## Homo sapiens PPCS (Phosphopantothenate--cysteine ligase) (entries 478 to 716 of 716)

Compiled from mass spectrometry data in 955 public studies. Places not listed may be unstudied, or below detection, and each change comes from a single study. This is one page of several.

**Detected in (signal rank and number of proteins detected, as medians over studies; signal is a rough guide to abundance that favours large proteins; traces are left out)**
- UT-7 cells	no. 3000 of 5900 (1 study)
- JeKo-1 cells	no. 2900 of 5500 (1 study)
- A375 cells	no. 3100 of 6200 (10 studies, middle half 2800 to 3300)
- thoracic aorta	no. 3200 of 6800 (1 study)
- iPSC-derived neuronal cells	no. 3400 of 7600 (1 study)
- hESC-derived organoids	no. 3300 of 7200 (1 study)
- 293T cells (Homo sapiens with Severe acute respiratory syndrome coronavirus 2)	no. 3400 of 7600 (1 study)
- NALM-6 cells	no. 3500 of 8100 (1 study)
- KG-1a cells	no. 3000 of 6000 (1 study)
- urothelial cells	no. 3400 of 7500 (1 study)
- 293T cells	no. 3400 of 7600 (1 study)
- fibroblasts (Homo sapiens with human cytomegalovirus)	no. 3200 of 6600 (1 study)
- SK-MEL-239 cells	no. 2700 of 4700 (1 study)
- H4 neuroglioma cells	no. 2300 of 3500 (1 study)
- substantia nigra	no. 2800 of 5000 (2 studies, 2500 to 3100)
- cancer-associated fibroblasts	no. 3300 of 6700 (2 studies, 2600 to 3900)
- ML-2 cells	no. 3000 of 5800 (1 study)
- ChiPS4 cells	no. 2500 of 3900 (1 study)
- osteosarcoma cells	no. 3400 of 7100 (1 study)
- prefrontal cortex	no. 3700 of 8500 (1 study)
- coronary artery smooth muscle cells	no. 2400 of 3700 (2 studies, 2200 to 2600)
- HUVEC-CS cells	no. 3100 of 5900 (1 study)
- HCCLM3 cells	no. 3100 of 5800 (1 study)
- pancreatic neuroendocrine neoplasm	no. 3400 of 7000 (1 study)
- T2 cells	no. 2800 of 4700 (1 study)
- urothelial cells (Homo sapiens with BK polyomavirus)	no. 3500 of 7500 (1 study)
- transplanted colon organoids	no. 2800 of 4700 (1 study)
- Hep3B2.1-7 cells	no. 3300 of 6600 (1 study)
- SEM cells	no. 3700 of 8100 (1 study)
- NCI-H929 cells	no. 3800 of 8500 (1 study)
- IGROV1 cells	no. 2900 of 5200 (1 study)
- dental pulp stem cells	no. 2700 of 4400 (1 study)
- 1321N1 cells	no. 4300 of 11000 (1 study)
- SW620 cells	no. 3400 of 6800 (3 studies, 1800 to 3500)
- 451Lu cells	no. 2600 of 4000 (1 study)
- AMO-1 cells	no. 3000 of 5300 (1 study)
- cerebral cortex	no. 3100 of 5600 (3 studies, 2000 to 4000)
- low-grade serous ovarian carcinoma cell lines	no. 3100 of 5500 (1 study)
- Burkitt lymphoma tumor	no. 2900 of 4900 (1 study)
- carotid atherosclerotic plaque	no. 2800 of 4400 (1 study)
- SNU-423 cells	no. 3400 of 6600 (1 study)
- Ewing sarcoma xenograft tumors (Homo sapiens with Mus musculus)	no. 3200 of 5600 (1 study)
- fibroblasts (Homo sapiens with Human betaherpesvirus 5)	no. 3500 of 6900 (1 study)
- SU.86.86 cells	no. 3800 of 7900 (1 study)
- heart	no. 2800 of 4300 (2 studies)
- CHME3 cells	no. 2600 of 3800 (1 study)
- ovarian carcinoma	no. 2800 of 4400 (1 study)
- QBI-293 cells	no. 3600 of 7000 (1 study)
- SD-1 cells	no. 3300 of 5700 (1 study)
- HEK293A cells	no. 2800 of 4400 (1 study)
- PEO1 cells	no. 3400 of 6300 (1 study)
- A549-ACE2 cells	no. 3300 of 5700 (3 studies, 2500 to 3700)
- 143B cells	no. 2900 of 4500 (1 study)
- U-87 MG cells	no. 3100 of 4900 (2 studies, 1700 to 4500)
- endothelial cells	no. 2900 of 4300 (1 study)
- coronary artery endothelial cells	no. 3100 of 4800 (2 studies, 2800 to 3300)
- neural stem cells	no. 4100 of 8400 (2 studies, 3900 to 4300)
- glioma stem cells	no. 4100 of 8500 (2 studies, 3200 to 5000)
- BJ-5ta cells	no. 3600 of 6400 (1 study)
- Mono-Mac-6 cells	no. 3500 of 6000 (1 study)
- urinary bladder	no. 3100 of 4600 (1 study)
- A549-ACE2 cells (Homo sapiens with Severe acute respiratory syndrome coronavirus 2)	no. 3400 of 5700 (3 studies, 2400 to 3700)
- PL-21 cells	no. 3400 of 5700 (1 study)
- HFFF-TERT fibroblasts	no. 3800 of 6900 (2 studies, 3100 to 4500)
- K029A cells	no. 3700 of 6600 (1 study)
- tumor pericytes	no. 3400 of 5600 (1 study)
- AC16 cells	no. 3700 of 6500 (2 studies, 3100 to 4200)
- T-REx-293 cells	no. 4300 of 8900 (1 study)
- hippocampus	no. 3300 of 5300 (1 study)
- KG-1 cells	no. 3600 of 6000 (1 study)
- HFFF-TERT fibroblasts (Homo sapiens with Vaccinia virus)	no. 3800 of 6900 (2 studies, 3200 to 4400)
- H9 embryonic stem cells	no. 3100 of 4600 (1 study)
- hippocampal graft (Homo sapiens with Mus musculus)	no. 4000 of 7600 (1 study)
- choroid plexus organoids	no. 3700 of 6300 (1 study)
- valve interstitial cells	no. 4000 of 7600 (1 study)
- iPSC-derived midbrain progenitor cells	no. 3800 of 6700 (1 study)
- DKFZ-BT66 cells	no. 3500 of 5700 (1 study)
- Flp-In 293 cells	no. 4100 of 7700 (1 study)
- tonsil	no. 3300 of 5000 (1 study)
- differentiated neural progenitor cells	no. 3600 of 5900 (1 study)
- HLE-B3 cells	no. 3200 of 4600 (1 study)
- retinal pigment epithelium	no. 4000 of 7100 (1 study)
- HaCaT cells (Homo sapiens with Human alphaherpesvirus 1)	no. 3600 of 5800 (1 study)
- renal proximal tubular epithelial cells	no. 4200 of 7500 (1 study)
- entorhinal cortex	no. 3300 of 4800 (1 study)
- HFFF-TERT fibroblasts (Homo sapiens with human cytomegalovirus)	no. 4100 of 7300 (1 study)
- MEL202 R625G-DEG cells	no. 4300 of 7900 (1 study)
- CA1 region of hippocampus	no. 3500 of 5300 (1 study)
- MM6 cells	no. 3700 of 5900 (1 study)
- A549-ACE2 cells (Homo sapiens with Severe acute respiratory syndrome-related coronavirus)	no. 3700 of 5700 (1 study)
- OVCAR-8 cells	no. 3900 of 6300 (2 studies, 3200 to 4600)
- RS4;11 cells	no. 3700 of 5800 (1 study)
- U251 cells	no. 4000 of 6500 (2 studies, 3400 to 4600)
- H4 cells	no. 3500 of 5100 (1 study)
- OV231 cells	no. 4200 of 7200 (1 study)
- craniopharyngioma	no. 3600 of 5300 (1 study)
- iPSC-derived cardiac cells	no. 4100 of 6800 (1 study)
- renal proximal tubular epithelial cells (Homo sapiens with BK polyomavirus)	no. 4300 of 7500 (1 study)
- K562 cells	no. 4300 of 7300 (8 studies, middle half 3800 to 4600)
- RC-K8 cells	no. 4400 of 7800 (1 study)
- 1BR3-hTERT cells	no. 4400 of 7400 (1 study)
- A375R cells	no. 3900 of 5600 (1 study)
- SIG-M5 cells	no. 4000 of 5800 (1 study)
- HAP1 cells	no. 4400 of 7200 (8 studies, middle half 3700 to 4600)
- JJN-3 cells	no. 4900 of 8400 (1 study)
- Mast97 cells	no. 5000 of 8700 (1 study)
- embryoid bodies	no. 4600 of 7200 (1 study)
- SaOS-2 cells	no. 4800 of 7000 (1 study)
- cultured breast cell line	no. 4900 of 6900 (1 study)
- BE(2)-C cells	no. 5100 of 7400 (1 study)

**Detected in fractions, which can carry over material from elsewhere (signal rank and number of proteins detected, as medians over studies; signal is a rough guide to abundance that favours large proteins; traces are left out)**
- 3D bone model, culture medium	no. 400 of 2300 (1 study)
- MDA-MB-231 cells, cytosol	no. 940 of 4200 (1 study)
- IMR-90 cells, soluble fraction	no. 1800 of 7100 (1 study)
- HEK293F cells, cytoplasm	no. 1700 of 5700 (1 study)
- engineered vascular tissue, soluble extract	no. 2200 of 8100 (1 study)

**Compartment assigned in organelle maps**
- cytosol	U2OS cells, Flp-In 293 cells, HEK293 cells, SGBS adipocytes, SGBS preadipocytes, THP-1 cells, iNeurons, iPSC-CMs, CFBE41o- cells, A549 cells

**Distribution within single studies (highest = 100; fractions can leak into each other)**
- SK-BR-3 cells 100, HCC70 cells 70, HCC1187 cells 69, MCF7 cells 68, down to HCC1937 cells 48
- MDA-MB-453 cells 100, MDA-MB-468 cells 77, MDA-MB-231 cells 67, HCC2157 cells 64, down to HCC1937 cells 46
- foreskin fibroblasts 100, induced pluripotent stem cells 56, embryoid bodies 40
- RKO cells 100, HT-29 cells 61, induced pluripotent stem cells 45
- THP-1 cells 100, OCI-AML2 cells 61, SKM-1 cells 56, ME-1 cells 55, down to SIG-M5 cells 17
- RPMI-7951 cells 100, SK-MEL-1 cells 60, SK-MEL-3 cells 49, SH-4 cells 45, down to A375 cells 25
- COR-L24 cells 100, TT cells 55, KYSE-270 cells 11, SU.86.86 cells 10
- CAL-33 cells 100, SK-N-AS cells 58, Jurkat cells 48, HEK293T cells 27
- HuH-1 cells 100, PLC/PRF/5 cells 99, HLF cells 81, SNU-387 cells 78, down to PH5CH hepatocytes 29
- A431 cells 100, MCF7 cells 98, BLM cells 61, SK-MEL-2 cells 55, down to K562 cells 10
- HPAC cells 100, PANC-1 cells 24, Panc 10.05 cells 22, MIA PaCa-2 cells 9, down to SW1990 cells 3
- HuH-1 cells 100, PLC/PRF/5 cells 98, HLF cells 81, SNU-387 cells 77, down to PH5CH cells 28
- CaOV3 cells 100, OVSAHO cells 85, KURAMOCHI cells 73, NIH:OVCAR-3 cells 51, down to IGROV1 cells 24
- fractions of neural stem cells: cytosol 100, whole 94, nucleus 29
- MOLM-16 cells 100, NOMO-1 cells 67, K562 cells 40

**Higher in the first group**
- migrasomes purified from human 786-O renal carcinoma cells | ITM2B knockdown vs control | 2x (n=3)
- human ASC/TERT1 adipose-derived mesenchymal stem cells carrying an empty vector | osteogenic induction for 14 days vs growth medium (day 0), mock control cells | 1.8x (n=3)
- human ASC/TERT1 adipose-derived mesenchymal stem cells carrying a control shRNA vector | osteogenic induction for 14 days vs growth medium (day 0), control shRNA cells | 1.6x (n=3)
- surgically resected breast tissue from patients with triple-negative breast cancer | triple-negative breast tumor vs matched adjacent non-tumor tissue | 1.7x (n=9)
- human BxPC-3 pancreatic ductal adenocarcinoma cells | RS-35d (20 µM, 24 h) vs DMSO vehicle | 5x (n=3)
- human Calu-3 cells | SARS-CoV-2 infection (24 h) vs mock | 1.7x (n=3)
- engineered cardiac microtissues from human embryonic stem cell-derived cardiomyocytes and fibroblasts | hESC-macrophage engraftment vs no macrophages, day 3 | 1.6x (n=7)
- human cerebral organoids derived from stem cells | day 70 vs day 0 of differentiation | 1.4x (n=4)
- human cerebral organoids derived from stem cells | day 120 vs day 0 of differentiation | 1.5x (n=4)
- 10-week cortical organoids differentiated from human induced pluripotent stem cells vs human induced pluripotent stem cells (UCLiOO017-A-1 line) | cortical organoids (IDMA medium) vs undifferentiated iPSCs | 2x (n=3)
- cultured human cells | FBL knockdown vs scrambled control, 48 h | 1.5x (n=3)
- secreted proteins in conditioned medium of cultured human cells | STM METTL3 inhibitor vs DMSO | 1.5x (n=4)
- human neural stem cells differentiated in culture for 14 days vs human neural stem cells in culture | 14 days of differentiation (PBS) vs undifferentiated | 1.6x (n=3)
- embryoid bodies differentiated from human HS980 embryonic stem cells vs human HS980 embryonic stem cells | embryoid body differentiation vs undifferentiated stem cells | 1.5x (n=3)
- laser-microdissected epithelial cells from human fallopian tube lesions and high-grade serous carcinoma | invasive carcinoma vs FOXJ1-negative epithelium | 2.7x (n=6)
- human HEK293 cells | MRPS31 knockout vs wild type | 1.7x (n=4)
- human HEK293 Flp-In T-REx cells | ATP5MG-tFT expression vs no fusion protein | quantified only in ATP5MG-tFT (n=4)
- human HEK293 cells | COX6B1 knockout vs wild type | 1.5x (n=3)
- human HEK293 cells | ATP5F1B knockout vs wild type | 1.5x (n=3)
- human HEK293 wild-type cells | hypoxia (1% O2, 1 week) vs normoxia (21% O2) | 1.6x (n=3)
- human HEK293T cells | DMAC1 knockout vs wild type | 1.5x (n=3)
- human HEK293T cells | NDUFB10 knockout vs wild type | 1.5x (n=3)
- human induced pluripotent stem cells undergoing hepatogenic differentiation | day 20 of HC3X differentiation vs day 0 undifferentiated | 4.9x (n=4)
- secretome (conditioned medium) of human Huh-7 cells | 5 uM alpha-amanitin (24 h) vs DMSO control | 1.3x (n=2)
- proliferative early-passage human IMR90 lung fibroblasts | Inflachromene (5 days) vs untreated | 1.6x (n=3)
- proliferative early-passage human IMR90 lung fibroblasts | serum starvation (0.01% FBS, 1 day) vs complete medium | 1.6x (n=3)
- induced hepatocytes differentiated from human iPSCs in culture vs human induced pluripotent stem cells | induced hepatocytes vs iPSCs, both control | 2.4x (n=5)
- human hiPSC-derived Ngn2-induced neurons vs human hiPSCs | Ngn2-induced neurons (18 days) vs hiPSCs | 2.9x (n=2)
- H9 human embryonic stem cells differentiating into induced neurons by NGN2 induction | day 8 vs day 0 of neuronal differentiation | 1.5x (n=2)
- H9 human embryonic stem cells differentiating into induced neurons by NGN2 induction | day 10 vs day 0 of neuronal differentiation | 1.5x (n=2)
- H9 human embryonic stem cells differentiating into induced neurons by NGN2 induction | day 12 vs day 0 of neuronal differentiation | 1.5x (n=2)
- human iPSC-derived NGN2-induced glial-free excitatory neurons (igNeurons) differentiated from iPSCs | 9 days of differentiation vs undifferentiated iPSCs | 2.8x (n=3)
- human iPSC-derived NGN2-induced glial-free excitatory neurons (igNeurons) differentiated from iPSCs | day 40 neurons vs undifferentiated iPSCs | 3.8x (n=3)
- human iPSC-derived cells carrying doxycycline-inducible NGN2, cultured feeder-free | day 7 of neuronal induction vs undifferentiated iPSCs | 2x (n=3)
- human iPSC-derived cells carrying doxycycline-inducible NGN2, cultured feeder-free | day 14 of neuronal induction vs undifferentiated iPSCs | 1.7x (n=3)
- human iPSC-derived cardiomyocytes | day 60 vs day 5 of maturation, wild type | 2.1x (n=3)
- human iPSC-derived cardiomyocytes | day 60 vs day 5 of maturation, cTnC D65A mutant | 2.1x (n=3)
- human induced pluripotent stem cells differentiated into keratinocytes in culture | day 17 of differentiation vs day 0 | 3.5x (n=5)
- human KOLF2.1J iPSCs differentiated into neurons in culture | day 10 of neuronal differentiation vs undifferentiated iPSCs | 2.2x (n=5)
- human KOLF2.1J iPSCs differentiated into neurons in culture | day 14 of neuronal differentiation vs undifferentiated iPSCs | 2.8x (n=5)
- human KOLF2.1J iPSCs differentiated into neurons in culture | day 21 of neuronal differentiation vs undifferentiated iPSCs | 2x (n=5)
- human KOLF2.1J iPSCs differentiated into neurons in culture | day 28 of neuronal differentiation vs undifferentiated iPSCs | 2.5x (n=5)
- human Ff-I01 iPSCs differentiated into hepatocyte-like cells in 2D culture | day 21 of differentiation vs day 0 iPSCs | 2x (n=3)
- human jejunal enteroids derived from adult stem cells | apical-out suspension culture vs Matrigel culture, both in differentiation medium for 6 days | 1.5x (n=4)
- human LM3 hepatocellular carcinoma cells | MALAT1 knockdown vs negative control | 1.7x (n=3)
- human LUHMES cells differentiated towards neurons in culture | day 15 of differentiation vs day 0, wild type | 2.2x (n=3)
- human MCF7 breast cancer cells | STARD7 shRNA knockdown vs control shRNA | 2.3x (n=3)
- WHO grade I meningioma tumour tissue from patients | formalin-fixed paraffin-embedded vs fresh frozen preservation | 3.2x (n=8)
- primary human myotubes differentiated in culture from skeletal muscle myoblasts in serum-free medium | IGF1 supplementation vs none, day 9 of differentiation | 1.5x (n=4)
- human OCI-Ly8 diffuse large B cell lymphoma cells | DOT1L inhibitor plus EZH2 inhibitor vs DMSO | 1.6x (n=4)
- human PANC-1 pancreatic cancer cells | RMC-7977 (168 h) vs DMSO | 1.5x (n=3)
- pancreatic cells differentiated in vitro from human embryonic stem cell line HUES8 | day 59 duct-like organoids vs day 13 pancreatic progenitors | 1.8x (n=3)
- human RPE1 cells arrested in G1 with palbociclib | palbociclib alone (enlarged) vs palbociclib plus Torin1 for 6 days | 1.3x (n=3)
- human SH-SY5Y neuroblastoma cells | retinoic acid (7 days) vs vehicle | quantified only in RA 7 d (n=3)
- sonicate fluid from arthroplasty components removed at revision surgery from people | periprosthetic joint infection vs non-infectious arthroplasty failure | 1.9x (n=24)
- human SW1222 colorectal cancer cells | hypoxia vs normoxia, both at pH 7.4 | 1.7x (n=3)
- PMA-differentiated human THP-1 macrophages vs human THP-1 cells | PMA-differentiated M0 macrophages vs undifferentiated THP-1 monocytes | 1.9x (n=3)
- human U251 glioblastoma cells under continuous temozolomide treatment | temozolomide for 13 days vs untreated | 1.6x (n=5)

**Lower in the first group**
- human 22Rv1 prostate cancer cells | PeS-9 (4 µM, 48 h) vs DMSO vehicle | 1.7x (n=3)
- extracellular vesicles isolated from human amniotic fluid | term vs second trimester gestation | 1.9x (n=6)
- primary B cells isolated from human peripheral blood and cultured | EBV infection (2 days) vs uninfected | 1.4x (n=3)
- primary B cells isolated from human peripheral blood and cultured | EBV infection (4 days) vs uninfected | 1.8x (n=3)
- primary B cells isolated from human peripheral blood and cultured | EBV infection (7 days) vs uninfected | 1.7x (n=3)
- human C3A hepatocellular carcinoma cells | 3D culture vs 2D culture | 1.6x (n=3)
- human neocortex-derived neuroepithelial stem cell cultures | 60 days of differentiation vs undifferentiated stem cells | 1.7x (n=3)
- embryoid bodies differentiated from human hi12 iPSCs vs human hi12 induced pluripotent stem cells | embryoid bodies vs iPSCs | 1.3x (n=3)
- frontal cortex tissue homogenates from human donors | Alzheimer's disease (Braak 4-6) vs non-demented controls (Braak 0-3) | 1.5x (n=30)
- frontal cortex tissue homogenates from human donors | cerebral amyloid angiopathy vs non-demented controls (Braak 0-3) | 1.6x (n=5)
- human HFFF-TERT fibroblasts | MG132 (from 2 h after infection) vs no MG132, in vaccinia virus infection at 12 h | 1.3x (n=3)
- human HT-1080 cells | NCGC-6782 (1 µM, 24 h) vs DMSO | 1.6x (n=4)
- human HT-29 colorectal adenocarcinoma cells | 25 µM mitragynine (24 h) vs DMSO vehicle | quantified only in vehicle control (n=5)
- human HT-29 colorectal adenocarcinoma cells | 50 µM mitragynine (24 h) vs DMSO vehicle | 2.5x (n=5)
- human induced pluripotent stem cells 201B7 vs human dermal fibroblasts HDF1388 in culture | iPSC 201B7 vs parental dermal fibroblasts | 1.8x (n=3)
- human induced pluripotent stem cells differentiated into keratinocytes in culture | passage 0 vs day 17 of differentiation | 2x (n=5)
- human NGN3-inducible iPSC-derived neurons (NGN3m line) differentiated in culture | day 5 vs day 3 of doxycycline-induced NGN3 differentiation | 2.4x (n=3)
- human Ff-I01 iPSCs differentiated into hepatocyte-like cells in 2D culture | day 7 of differentiation vs day 0 iPSCs | 1.7x (n=3)
- human Ff-I01 iPSCs differentiated into hepatocyte-like cells in 2D culture | day 9 of differentiation vs day 0 iPSCs | 1.4x (n=3)
- human Ff-I01 iPSCs differentiated into hepatocyte-like cells in 2D culture | day 11 of differentiation vs day 0 iPSCs | 1.4x (n=3)
- immune cell-depleted cell pellets (tumor, hepatocyte and stromal cells) from liver tissue of patients with hepatocellular carcinoma | hepatocellular carcinoma tumor vs adjacent non-tumorous liver | 1.5x (n=29)
- formalin-fixed paraffin-embedded pancreas tissue from people | acinar cell carcinoma vs normal | 1.7x (n=9)
- culture supernatant of human THP-1 cells | TNF plus cycloheximide (24 h) vs before treatment | 1.5x (n=4)
- human TIG-3 diploid fibroblast lines | cMyc transformation vs hTERT/SV40 immortalized cells | 1.9x (n=4)
- human U-2 OS osteosarcoma cells | CPSF6 knockdown vs non-silencing control, both at 37 °C | 1.5x (n=4)
- human U-2 OS osteosarcoma cells | CPSF6 knockdown vs non-silencing control, both at 32 °C | 1.6x (n=4)
- human U-2 OS osteosarcoma cells | CPSF6 knockdown vs non-silencing control, both at 39 °C | 1.8x (n=4)
- secreted proteins in culture medium of human WI-26 fibroblasts | GRASP55 knockout vs wild type | 3.7x (n=4)

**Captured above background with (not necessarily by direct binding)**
- StcE E447D mucin pull-downs from human OVCAR-3 ovarian cancer cell lysate vs human OVCAR-3 ovarian cancer cell lysate | StcE E447D pull-down vs unenriched lysate | 18x (n=3)
- StcE E447D mucin pull-downs from human SK-BR-3 breast cancer cell lysate vs human SK-BR-3 breast cancer cell lysate | StcE E447D pull-down vs unenriched lysate | 29x (n=3)

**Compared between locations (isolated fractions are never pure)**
- Homo sapiens | blood outgrowth endothelial cells vs umbilical vein endothelial cells, both untreated | 1.5x higher (n=3)
- Homo sapiens CD4+ T cells | nucleus vs cytosol, resting cells | 3.8x lower (n=3)
- Homo sapiens CD4+ T cells | membrane/organelle fraction vs cytosol, resting cells | 2.8x lower (n=3)
- Homo sapiens | fibroblasts vs iPSCs | 1.8x higher (n=3)
- Homo sapiens | foreskin fibroblasts vs H9 embryonic stem cells | 1.5x higher (n=3)
- Homo sapiens | foreskin fibroblasts vs HS980 embryonic stem cells | 1.6x higher (n=3)
- Homo sapiens HEK293F cells | nuclear fraction vs cytoplasmic fraction | 3.1x lower (n=4)
- human HEK293T cells expressing cleavable epitope-tagged REEP5 | microsomes vs cell lysate | 1.8x lower (n=3)
- Homo sapiens | hepatic stellate cells vs hepatocytes | 2.3x lower (n=3)
- Homo sapiens | HepG2 cells vs PH5CH hepatocytes | 1.9x higher (n=3)
- Homo sapiens | HLE cells vs PH5CH hepatocytes | 2.5x higher (n=3)
- Homo sapiens | HT-29 cells vs iPSCs | 1.3x higher (n=3)
- Homo sapiens | liver sinusoidal endothelial cells vs hepatocytes | 2x lower (n=3)
- laser-microdissected formalin-fixed paraffin-embedded lung sections from people with idiopathic pulmonary fibrosis | blood vessels vs alveoli | 20x higher (n=3)
- human neural stem cells | nucleus vs whole cell input | 2.8x lower (n=4)
- human neural stem cells | nucleus vs cytosol | 3.4x lower (n=4)
- Homo sapiens | hSYN1::dTomato+ neurons vs SOX2::EGFP+ progenitors at day 60 | 1.4x higher (n=3)
- Homo sapiens | hSYN1::dTomato+ neurons vs SOX2::EGFP+ progenitors at day 90 | 1.4x higher (n=3)
- Homo sapiens | hSYN1::dTomato+ neurons vs SOX2::EGFP+ progenitors at day 120 | 1.5x higher (n=3)
- Homo sapiens | RKO cells vs iPSCs | 2.2x higher (n=3)